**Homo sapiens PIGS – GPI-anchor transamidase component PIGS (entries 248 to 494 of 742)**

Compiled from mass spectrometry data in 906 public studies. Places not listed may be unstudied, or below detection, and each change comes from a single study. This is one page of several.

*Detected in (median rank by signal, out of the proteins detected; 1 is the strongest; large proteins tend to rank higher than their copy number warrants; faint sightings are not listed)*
  PL-21 cells  no. 2300 of 5700 (1 study)
  HepAD38 cells  no. 2000 of 4400 (1 study)
  MCF-7 cells  no. 2500 of 6700 (18 studies, middle half 1900 to 2800)
  MKL-1 cells (Homo sapiens with Merkel cell polyomavirus)  no. 1900 of 3900 (1 study)
  A549 cells (Homo sapiens with Influenza B virus)  no. 2200 of 5300 (1 study)
  HaCaT cells  no. 2500 of 7100 (4 studies, 1200 to 3000)
  triple-negative breast cancer cells  no. 1400 of 2300 (1 study)
  MNT-1 cells  no. 2300 of 5800 (2 studies, 1300 to 3300)
  Kasumi-1 cells  no. 2200 of 5200 (2 studies, 2100 to 2200)
  1321N1 cells  no. 3100 of 11000 (1 study)
  jejunal mucosa  no. 2400 of 6400 (1 study)
  OCI-AML2 cells  no. 2200 of 5200 (2 studies, 2100 to 2300)
  SK-MEL-2 cells  no. 2700 of 8000 (1 study)
  prostate cancer organoids  no. 2500 of 7100 (1 study)
  mesenchymal stem cells  no. 2400 of 6300 (3 studies, 1400 to 4200)
  peripheral blood leukocytes  no. 1900 of 4100 (1 study)
  NCI-H1568 cells  no. 2600 of 7200 (1 study)
  HFFF-TERT fibroblasts  no. 2500 of 6900 (2 studies, 2400 to 2700)
  OV81.2 cells  no. 2600 of 7200 (1 study)
  PC-3 cells  no. 2500 of 6600 (8 studies, middle half 1700 to 3300)
  heart left ventricle  no. 2500 of 6800 (2 studies, 1500 to 3500)
  NCH82 cells  no. 1600 of 2600 (1 study)
  iPSC-derived cortical neurons  no. 2300 of 5500 (2 studies, 2000 to 2600)
  SU-DIPGXIII cells  no. 1600 of 2600 (1 study)
  liver endothelial cells  no. 2800 of 8400 (1 study)
  lung microvascular endothelial cells  no. 2100 of 4600 (1 study)
  pericytes  no. 2500 of 6500 (1 study)
  Merkel cell carcinoma xenograft tumor (Homo sapiens with Mus musculus)  no. 3200 of 11000 (1 study)
  lung endothelial cells  no. 2900 of 8500 (1 study)
  Capan-2 cells  no. 2200 of 4900 (1 study)
  BT-474 cells  no. 2700 of 7700 (2 studies, 2300 to 3200)
  dermal fibroblasts  no. 2300 of 5700 (9 studies, middle half 1900 to 3000)
  brain endothelial cells  no. 2900 of 8500 (1 study)
  MO3.13 cells  no. 1500 of 2400 (2 studies, 900 to 2200)
  SK-MEL-147 cells  no. 2800 of 8000 (1 study)
  A549-hACE2 cells  no. 2600 of 6700 (1 study)
  LS174T cells  no. 2400 of 6000 (1 study)
  cardiac endothelial cells  no. 2900 of 8400 (1 study)
  HFFF-TERT fibroblasts (Homo sapiens with Vaccinia virus)  no. 2600 of 6900 (2 studies, 2600 to 2700)
  A549-hACE2 cells (Homo sapiens with Severe acute respiratory syndrome coronavirus 2)  no. 2600 of 6700 (1 study)
  cancer cell lines  no. 2600 of 6600 (1 study)
  neural progenitor cells  no. 2600 of 6500 (4 studies, 930 to 3000)
  NB1 cells  no. 2900 of 8300 (2 studies, 2400 to 3400)
  MIA PaCa-2 cells  no. 2500 of 6100 (8 studies, middle half 2200 to 2800)
  A673 cells  no. 2400 of 5900 (2 studies, 2200 to 2700)
  pheochromocytoma cells  no. 1900 of 3600 (1 study)
  LM2 cells  no. 2700 of 7400 (1 study)
  patient-derived tumoroids  no. 2600 of 6600 (1 study)
  A549 cells (Homo sapiens with Influenza A virus)  no. 2700 of 7100 (4 studies, 1900 to 4200)
  kidney  no. 2300 of 5200 (2 studies, 2000 to 2600)
  bronchial epithelial cells  no. 2200 of 4600 (2 studies, 2000 to 2300)
  conventional CD4+ T cells  no. 1700 of 3000 (1 study)
  HEL92.1.7 cells  no. 2400 of 5800 (1 study)
  medulloblastoma  no. 2800 of 7700 (2 studies, 2300 to 3300)
  NCI-H23 cells  no. 2500 of 6100 (2 studies, 2000 to 3000)
  HPNE cells  no. 2300 of 4900 (1 study)
  NCI-H929 cells  no. 3000 of 8500 (1 study)
  myoblasts  no. 1700 of 2700 (2 studies, 1300 to 2000)
  A375 cells  no. 2500 of 6000 (13 studies, middle half 1800 to 4200)
  trophectoderm stem cells  no. 1800 of 3000 (1 study)
  A549 cells (Homo sapiens with Severe acute respiratory syndrome coronavirus 2)  no. 2200 of 4500 (3 studies, 2000 to 2700)
  regulatory T cells  no. 1800 of 3100 (1 study)
  QBI-293 cells  no. 2700 of 7000 (1 study)
  HEK293 Flp-In cells  no. 3000 of 8400 (1 study)
  cerebral organoids  no. 2500 of 6100 (6 studies, 1100 to 2900)
  92-1 cells  no. 1800 of 2900 (1 study)
  HUVEC  no. 2600 of 6500 (5 studies, 1500 to 2800)
  OMM2.3 cells  no. 1900 of 3300 (1 study)
  SW1710 cells  no. 1600 of 2500 (1 study)
  CD4+ CAR-T cells  no. 2300 of 5100 (1 study)
  osteoblasts  no. 2700 of 7100 (1 study)
  colorectal tumor  no. 2900 of 8000 (2 studies, 2400 to 3400)
  OPM-2 cells  no. 3000 of 8100 (1 study)
  T24 cells  no. 2500 of 5700 (3 studies, 1500 to 2700)
  HEK293 cells  no. 2700 of 6900 (35 studies, middle half 2100 to 3300)
  MelJuSo cells  no. 2300 of 5000 (2 studies, 2100 to 2600)
  midbrain organoids  no. 2600 of 6300 (1 study)
  A549 cells  no. 2700 of 6500 (23 studies, middle half 2200 to 3100)
  LM3 cells  no. 2400 of 5300 (1 study)
  HPAF-II cells  no. 2300 of 4900 (1 study)
  podocytes  no. 1600 of 2400 (1 study)
  T cells  no. 2400 of 5300 (2 studies, 1800 to 3100)
  aortic endothelial cells  no. 2600 of 6100 (2 studies, 2300 to 2900)
  HFF-1 cells  no. 2400 of 5400 (3 studies, 1400 to 2500)
  cytotrophoblast progenitor cells  no. 1800 of 2900 (1 study)
  AsPC-1 cells  no. 2700 of 6700 (1 study)
  telencephalic organoids  no. 2600 of 5900 (1 study)
  embryoid bodies  no. 2300 of 4700 (1 study)
  kidney tubular epithelial cells  no. 3200 of 9200 (1 study)
  embryonic stem cells  no. 3000 of 8100 (4 studies, 2200 to 4100)
  anterior lens capsule  no. 2500 of 5500 (1 study)
  teratoma  no. 2000 of 3400 (1 study)
  SH-SY5Y cells  no. 2900 of 7500 (11 studies, middle half 2400 to 3400)
  SUM159PT cells  no. 2500 of 5600 (5 studies, 1400 to 3800)
  pancreatic tumor epithelium  no. 1900 of 3200 (1 study)
  skull  no. 2200 of 4200 (2 studies, 1700 to 2700)
  neurons  no. 2600 of 5800 (1 study)
  SK-MEL-28 cells  no. 2800 of 7000 (2 studies, 2200 to 3500)
  KM12L4a cells  no. 2500 of 5600 (1 study)
  MCF10A cells  no. 2900 of 7200 (5 studies, 2700 to 3600)
  SeAx cells  no. 2000 of 3500 (1 study)
  B cells  no. 2400 of 4900 (2 studies, 1700 to 3000)
  dermal microvascular endothelial cells  no. 2800 of 6700 (2 studies, 2700 to 2800)
  placental villi  no. 1900 of 3200 (1 study)
  articular chondrocytes  no. 2900 of 7200 (1 study)
  OCI-AML3 cells  no. 2200 of 4300 (3 studies, 2100 to 2700)
  SK-N-BE(2) cells (Homo sapiens with Human alphaherpesvirus 3)  no. 2600 of 5600 (1 study)
  iPSC-derived midbrain dopaminergic neurons  no. 2800 of 6800 (2 studies, 2700 to 2900)
  colorectal adenoma  no. 2500 of 5200 (2 studies, 2400 to 2500)
  A-498 cells  no. 2900 of 7400 (1 study)
  myoblasts (Homo sapiens with Zika virus)  no. 2000 of 3300 (1 study)
  pancreatic islets  no. 2600 of 5800 (2 studies, 2000 to 3200)
  A549-ACE2 cells (Homo sapiens with Severe acute respiratory syndrome coronavirus 2)  no. 2600 of 5700 (3 studies, 2300 to 2800)
  MV4-11 cells  no. 2800 of 6700 (5 studies, 2700 to 3300)
  iPS cells  no. 2100 of 3800 (4 studies, 1800 to 3400)
  Huh-7 Lunet cells  no. 1800 of 2700 (1 study)
  EA.hy926 cells  no. 3100 of 7900 (2 studies, 2500 to 3600)
  double-positive cells  no. 2600 of 5800 (1 study)
  UT-7 cells  no. 2600 of 5900 (1 study)
  pericytes (Homo sapiens with Human immunodeficiency virus 1 with Severe acute respiratory syndrome coronavirus 2)  no. 2800 of 6500 (1 study)
  pelvis  no. 2500 of 5400 (1 study)
  THP-1 cells (Homo sapiens with Semliki Forest virus)  no. 2400 of 4900 (1 study)
  MOLT-4 cells  no. 2700 of 6100 (1 study)
  iPSC-derived microglia  no. 2800 of 6700 (2 studies, 2300 to 3300)
  K029A cells  no. 2700 of 6300 (1 study)
  bronchial epithelial cells (Homo sapiens with Severe acute respiratory syndrome-related coronavirus)  no. 2500 of 5400 (1 study)
  lung tumor  no. 2600 of 5700 (4 studies, 1900 to 3800)
  blood neutrophils  no. 2200 of 4000 (6 studies, 1800 to 2700)
  HUVEC-CS cells  no. 2700 of 5900 (1 study)
  WI-38 cells  no. 1700 of 2500 (1 study)
  ovarian tumor  no. 3000 of 7300 (3 studies, 2600 to 3300)
  MDA-MB-231 cells  no. 2500 of 5000 (24 studies, middle half 1900 to 2700)
  tumor pericytes  no. 2600 of 5600 (1 study)
  pancreatic duct-like organoids  no. 2500 of 5200 (2 studies, 1200 to 3800)
  white matter  no. 2900 of 6900 (1 study)
  RKO cells  no. 2800 of 6500 (6 studies, 2000 to 4700)
  HBEC3-KT cells  no. 2400 of 4600 (1 study)
  oral squamous cell carcinoma  no. 2400 of 4600 (1 study)
  olfactory neuroepithelial cells  no. 1900 of 2900 (1 study)
  neutrophils  no. 1900 of 2900 (3 studies, 1700 to 2700)
  ABC-1 cells  no. 2000 of 3300 (1 study)
  C-28/I2 cells  no. 2200 of 3800 (1 study)
  CD8+ CAR-T cells  no. 2800 of 6400 (1 study)
  pericytes (Homo sapiens with Severe acute respiratory syndrome coronavirus 2)  no. 2800 of 6500 (1 study)
  ARPE-19 cells  no. 2900 of 6600 (2 studies, 2600 to 3100)
  SD-1 cells  no. 2700 of 5700 (1 study)
  AMO-1 cells  no. 2600 of 5300 (1 study)
  microglia  no. 3000 of 7200 (1 study)
  breast tumor  no. 2400 of 4600 (3 studies, 1100 to 2900)
  LNCaP cells  no. 2800 of 6300 (5 studies, 1000 to 3100)
  H460 cells  no. 2900 of 6500 (1 study)
  skeletal muscle  no. 2500 of 5100 (1 study)
  cancer-associated fibroblasts  no. 2900 of 6700 (2 studies, 2600 to 3300)
  EOL-1 cells  no. 2700 of 5900 (1 study)
  A549-ACE2 cells  no. 2700 of 5700 (3 studies, 2200 to 2700)
  SK-N-BE(2) cells  no. 2900 of 6600 (2 studies, 2400 to 3400)
  monocytes (Homo sapiens with Zika virus)  no. 1900 of 2800 (1 study)
  cholangiocytes  no. 3100 of 7500 (1 study)
  OCI-AML5 cells  no. 2800 of 5900 (1 study)
  HCCLM3 cells  no. 2700 of 5800 (1 study)
  ovarian carcinoma  no. 2400 of 4400 (1 study)
  AC16 cells  no. 2900 of 6500 (2 studies, 2500 to 3300)
  DLD-1 cells  no. 3400 of 8900 (3 studies, 1400 to 4100)
  placental villi (Homo sapiens with Zika virus)  no. 2100 of 3200 (1 study)
  testis  no. 2700 of 5700 (1 study)
  A549-ACE2 cells (Homo sapiens with Severe acute respiratory syndrome-related coronavirus)  no. 2700 of 5700 (1 study)
  MEG-01 cells  no. 3100 of 7300 (2 studies, 2500 to 3700)
  CD3+ T cells  no. 2000 of 3100 (1 study)
  hTERT RPE-1 cells  no. 3100 of 7100 (3 studies, 2400 to 4200)
  pancreas  no. 2700 of 5400 (2 studies, 2600 to 2800)
  prefrontal cortex  no. 3400 of 8500 (1 study)
  paraganglioma  no. 2200 of 3500 (1 study)
  HPAC cells  no. 2900 of 6100 (1 study)
  vertebra  no. 2800 of 5700 (1 study)
  monocytes  no. 2100 of 3400 (2 studies, 1700 to 2600)
  macrophages  no. 2200 of 3600 (2 studies, 2100 to 2300)
  Huh1 cells  no. 2800 of 5900 (2 studies, 1900 to 3700)
  meibomian gland carcinoma cells  no. 2300 of 3800 (1 study)
  brain  no. 2600 of 4900 (4 studies, 2300 to 2700)
  low-density neutrophils  no. 2100 of 3200 (1 study)
  giant cell tumor of bone cells  no. 3100 of 7000 (1 study)
  DAOY cells  no. 2900 of 5900 (2 studies, 1600 to 4100)
  THP-1 macrophages  no. 2700 of 5200 (6 studies, 1700 to 3200)
  RPE1 cells  no. 2700 of 5100 (2 studies, 2200 to 3200)
  soleus muscle  no. 2200 of 3600 (1 study)
  lung  no. 3500 of 8800 (3 studies, 3000 to 5100)
  iPSC-derived cardiomyocyte differentiation culture  no. 2500 of 4400 (1 study)
  KGN cells  no. 2400 of 4100 (3 studies, 1800 to 2700)
  MUTZ-3 cells  no. 2400 of 4200 (1 study)
  interventricular septum  no. 2800 of 5400 (1 study)
  ovarian clear cell carcinoma cells  no. 2900 of 6100 (1 study)
  HAP1 cells  no. 3200 of 7100 (10 studies, middle half 2600 to 3400)
  cultured breast cell line  no. 3100 of 6900 (1 study)
  SCC61 cells  no. 2200 of 3300 (1 study)
  BLM cells  no. 3300 of 7700 (1 study)
  MDA-MB-468 cells  no. 3000 of 6200 (4 studies, 2000 to 3200)
  SK-N-SH cells  no. 2200 of 3300 (1 study)
  SK-OV-3 cells  no. 2600 of 4900 (2 studies, 1900 to 3400)
  CCRF-CEM cells  no. 2300 of 3600 (1 study)
  melanoma  no. 3200 of 7400 (2 studies, 2700 to 3800)
  dermal lymphatic endothelial cells  no. 2600 of 4600 (1 study)
  LX-2 cells  no. 3200 of 7300 (2 studies, 2500 to 4000)
  SNU-C5 cells (Homo sapiens with Escherichia coli)  no. 3600 of 9100 (1 study)
  MCF7-TR cells  no. 2100 of 3100 (1 study)
  MDA-MB-231-LM2 cells  no. 2800 of 5600 (1 study)
  SW1990 cells  no. 3200 of 7000 (1 study)
  Panc 10.05 cells  no. 2800 of 5500 (1 study)
  skin fibroblasts  no. 2500 of 4300 (8 studies, middle half 1700 to 2800)
  brain organoids (Homo sapiens with Oropouche virus)  no. 2800 of 5200 (1 study)
  SEM cells  no. 3500 of 8100 (1 study)
  BJ-5ta cells  no. 3100 of 6400 (1 study)
  induced hepatocytes  no. 3000 of 5900 (1 study)
  HT-1080 cells  no. 2800 of 5000 (5 studies, 1500 to 3000)
  kidney cortex  no. 3100 of 6200 (1 study)
  Flp-In 293 cells  no. 3400 of 7700 (1 study)
  Ewing sarcoma cells  no. 3300 of 7300 (1 study)
  SNU-C5 cells  no. 3500 of 8000 (1 study)
  HFF cells infected with parasites (Toxoplasma gondii with Homo sapiens)  no. 2500 of 4000 (1 study)
  pluripotent stem cell-derived neurons  no. 2500 of 4100 (1 study)
  KURAMOCHI cells  no. 2800 of 5100 (1 study)
  HaCaT cells (Homo sapiens with Human alphaherpesvirus 1)  no. 3000 of 5800 (1 study)
  CA1 region of hippocampus  no. 2900 of 5300 (1 study)
  NALM-6 cells  no. 3600 of 8100 (1 study)
  gingival fibroblasts (Homo sapiens with Human alphaherpesvirus 1)  no. 2800 of 5200 (1 study)
  SW480 cells  no. 3400 of 7400 (6 studies, 2100 to 4700)
  cardiac organoids  no. 2800 of 5000 (2 studies, 2200 to 3400)
  C3A cells  no. 2300 of 3400 (1 study)
  endothelial colony forming cells  no. 3600 of 8300 (1 study)
  trophectoderm-like cells  no. 3700 of 8600 (1 study)
  OVCAR-8 cells  no. 3200 of 6600 (1 study)
  A375R cells  no. 3000 of 5600 (1 study)
  PSN1 cells  no. 3800 of 8900 (1 study)
  iPSC-derived macrophages  no. 3400 of 7200 (2 studies)
  heart  no. 2400 of 3500 (2 studies, 1800 to 2900)
  HGEK-16 gingival keratinocytes (Homo sapiens with Aggregatibacter aphrophilus)  no. 2300 of 3300 (1 study)
  Panc-1 cells  no. 3200 of 6600 (5 studies, 3000 to 4400)
  Ramos cells  no. 3300 of 6700 (2 studies, 3100 to 3500)
  mature monocyte-derived dendritic cells (Homo sapiens with human herpesvirus 2)  no. 2500 of 3800 (1 study)
  bronchoalveolar lavage fluid  no. 2700 of 4600 (1 study)
  QH cells  no. 2400 of 3500 (1 study)
  RS4;11 cells  no. 3100 of 5800 (1 study)
  iPSC-derived podocytes  no. 2400 of 3400 (1 study)
  blastocyst  no. 3100 of 5800 (1 study)
  differentiated neural progenitor cells  no. 3100 of 5900 (1 study)
  LOUCY cells  no. 2500 of 3600 (1 study)
  myocardium  no. 3200 of 6000 (1 study)
  RC-K8 cells  no. 3600 of 7800 (1 study)